# Uqcc6 – Ubiquinol-cytochrome c reductase complex assembly factor 6, Mus musculus

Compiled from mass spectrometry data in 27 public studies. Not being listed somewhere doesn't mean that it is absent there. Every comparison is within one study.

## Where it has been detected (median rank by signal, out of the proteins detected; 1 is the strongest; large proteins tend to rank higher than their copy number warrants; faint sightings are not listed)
• quadriceps muscle — no. 2200 of 4700 (2 studies, 1400 to 3100)
• brown adipose tissue — no. 2900 of 7000 (2 studies, 1500 to 4200)
• soleus muscle — no. 2400 of 4700 (2 studies, 2200 to 2600)
• cardiomyocytes — no. 2700 of 5800 (2 studies, 1900 to 3500)
• kidney tubules — no. 3000 of 6600 (1 study)
• heart — no. 2900 of 6000 (5 studies, 1800 to 4300)
• gastrocnemius muscle — no. 2700 of 4700 (2 studies, 2600 to 2800)
• astrocytes — no. 3200 of 6200 (1 study)
• large intestine — no. 3700 of 7300 (1 study)
• colon — no. 4300 of 9400 (2 studies, 3600 to 5000)
• pancreatic cancer cells — no. 3700 of 7100 (1 study)
• Hoxb8 progenitor cells — no. 3200 of 4800 (1 study)
• hepatoma cells — no. 4300 of 8600 (1 study)
• pluripotent stem cells — no. 4000 of 7000 (1 study)
• adipose tissue — no. 3900 of 6500 (1 study)
• bone marrow — no. 4100 of 6200 (1 study)
• stomach — no. 4700 of 7100 (1 study)
• Hepa 1-6 cells — no. 5400 of 7800 (1 study)
• cerebral cortex — no. 5700 of 8600 (1 study)

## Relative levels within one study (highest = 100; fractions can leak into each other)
• heart 100, kidney 56, brain 41, large intestine 36, down to gonadal adipose tissue 16

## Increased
• voluntary wheel running vs sedentary, male mice at ZT16 [biceps femoris muscle of young mice]: 1.7x (n=3)
• epiblast-like cells (48 h differentiation) vs naive embryonic stem cells, both wild type [epiblast-like cells differentiated for 48 h from mouse J1 embryonic stem cells vs naive mouse J1 embryonic stem cells cultured in 2i/LIF]: 3.4x (n=3)
• IMT vs vehicle, both on a chow diet [ultrapure mitochondria isolated from liver of adult male C57BL/6N mice on a chow diet]: 1.7x (n=3)
• cold (5 °C) vs thermoneutral (30 °C), 3 weeks [subcutaneous white adipose tissue of male C57BL/6J mice]: 3.1x (n=5)

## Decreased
• Pkp2 conditional knockout vs control [right ventricle of mice]: 2.2x (n=5)